priA, Replication restart protein PriA, Escherichia coli

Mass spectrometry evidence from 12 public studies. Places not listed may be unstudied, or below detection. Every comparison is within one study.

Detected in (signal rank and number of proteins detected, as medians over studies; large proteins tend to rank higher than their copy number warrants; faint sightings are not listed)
cultured cells (Escherichia coli with Escherichia virus T7); #1400 of 2700 (1 study)
cultured cells; #1400 of 2300 (8 studies, middle half 1200 to 1500)
biofilm; #1600 of 2400 (1 study)

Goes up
nitroxoline-resistant mutant M7 vs wild type, in Escherichia coli ATCC 25922 grown to early stationary phase in Mueller-Hinton broth: 1.7-fold (n=4)
5x rnpA49 amplification vs rnpA49 parent, both at 30 C, in Escherichia coli K-12 MG1655 cultures: 1.3-fold (n=2)
5x rnpA49 amplification vs rnpA49 parent, both at 40 C, in Escherichia coli K-12 MG1655 cultures: 1.7-fold (n=2)